## Escherichia coli otsA Trehalose-6-phosphate synthase

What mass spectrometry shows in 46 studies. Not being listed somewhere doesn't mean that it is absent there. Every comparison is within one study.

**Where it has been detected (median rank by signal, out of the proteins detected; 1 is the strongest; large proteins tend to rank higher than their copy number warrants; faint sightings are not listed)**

cultured cells (Escherichia coli with Escherichia phage hildybeyeler) [no. 530 of 2400 (1 study)]
cultured cells [no. 650 of 1900 (37 studies, middle half 490 to 970)]
biofilm [no. 840 of 2100 (2 studies, 720 to 970)]
cultured cells (Escherichia coli with Escherichia virus T7) [no. 1500 of 2700 (1 study)]

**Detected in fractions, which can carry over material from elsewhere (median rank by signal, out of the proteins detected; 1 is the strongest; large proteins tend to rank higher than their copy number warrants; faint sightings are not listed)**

cultured cells, protein aggregates [no. 430 of 2400 (1 study)]
cultured cells, membrane vesicles, gradient fraction 8 [no. 590 of 2000 (1 study)]

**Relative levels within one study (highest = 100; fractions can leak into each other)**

fractions of cultured cells: membrane vesicles, gradient fraction 11 100, membrane vesicles, gradient fraction 8 98, membrane vesicles 97, membrane vesicles, gradient fraction 7 91, down to membrane vesicles, gradient fraction 3 53

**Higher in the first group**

pta mutant vs wild type — Escherichia coli cells — 1.8x (n=3)
editing-deficient IleRS vs wild-type IleRS, both with clpB deletion and norvaline added — Escherichia coli K-12 cells — 1.8x (n=4)
valine added vs no addition, editing-deficient IleRS with clpB deletion — Escherichia coli K-12 cells — 1.8x (n=4)
norvaline added vs no addition, editing-deficient IleRS with clpB deletion — Escherichia coli K-12 cells — 1.9x (n=4)
valine added vs no addition, editing-deficient IleRS — Escherichia coli K-12 cells — 1.8x (n=4)
fur deletion vs wild type, anaerobic growth — uropathogenic Escherichia coli CFT073 cells grown in MOPS glucose minimal medium — 1.5x (n=3)
early stationary phase vs exponential phase — Escherichia coli K-12 DH5α cells grown in M9LB medium — 1.4x (n=3)
exponential phase vs lag phase — OOPS interphase (protein-RNA adducts) from UV-cross-linked Escherichia coli K-12 DH5α cells grown in M9LB medium — 1.4x (n=3)
early stationary phase vs exponential phase — OOPS interphase (protein-RNA adducts) from UV-cross-linked Escherichia coli K-12 DH5α cells grown in M9LB medium — 1.5x (n=3)
argR deletion vs wild type, both in glucose plus casamino acids — Escherichia coli BW25113 cells grown in M9 minimal medium — 1.8x (n=3)

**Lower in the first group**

dnaKJ and lon deletion vs wild type — Escherichia coli MG1655 cells grown in LB — 2.2x (n=2)
90 min outgrowth vs stationary phase (0 min) — Escherichia coli K-12 cells growing in LB — 3.8x (n=2)
hfq deletion vs wild type — Escherichia coli K-12 MG1655 cells grown in Gutnick minimal medium and nitrogen-starved for 24 h — 1.4x (n=3)
lon E240K suppressor vs rnpA49 parent, both at 30 C — Escherichia coli K-12 MG1655 cultures — 1.4x (n=2)
5x rnpA49 amplification vs rnpA49 parent, both at 30 C — Escherichia coli K-12 MG1655 cultures — 1.4x (n=2)
tusA deletion vs wild type — Escherichia coli BW25113 cells grown anaerobically in LB with nitrate — 1.9x (n=3)
evolved K4Me1 vs K4e parental strain, during mevalonate production — engineered formatotrophic Escherichia coli K4 strains carrying the mevalonate pathway plasmid — 1.8x (n=4)
evolved K4Me2 vs K4e parental strain, during mevalonate production — engineered formatotrophic Escherichia coli K4 strains carrying the mevalonate pathway plasmid — 6.4x (n=4)
evolved K4Me1 vs K4e parental strain — engineered formatotrophic Escherichia coli K4 strains — 2x (n=3)
evolved K4Me2 vs K4e parental strain — engineered formatotrophic Escherichia coli K4 strains — 2.3x (n=3)
glucose plus casamino acids vs glucose only, wild type — Escherichia coli BW25113 cells grown in M9 minimal medium — 2x (n=3)
glucose plus casamino acids vs glucose only, strain LY177 — Escherichia coli cells grown in M9 minimal medium — 2.4x (n=3)
0.05 mM IPTG vs no IPTG, phaB plasmid — engineered E. coli strain MX203 cultures — 1.7x (n=3)
0.5 mM IPTG vs no IPTG, phaB plasmid — engineered E. coli strain MX203 cultures — 1.9x (n=3)

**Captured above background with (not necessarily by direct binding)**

PL5 probe enrichment vs DMSO — probe-labelled proteins enriched from live Escherichia coli K12 ΔpdxJ cells — 7.4x (n=3)
PL8 probe enrichment vs DMSO — probe-labelled proteins enriched from live Escherichia coli K12 ΔpdxJ cells — 2.4x (n=3)

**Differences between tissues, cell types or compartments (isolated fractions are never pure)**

Tris/Triton X-100-soluble fraction vs Tris-soluble fraction — Escherichia coli K-12 MG1655 cells grown in LB to early stationary phase — quantified only in Tris-soluble (n=3)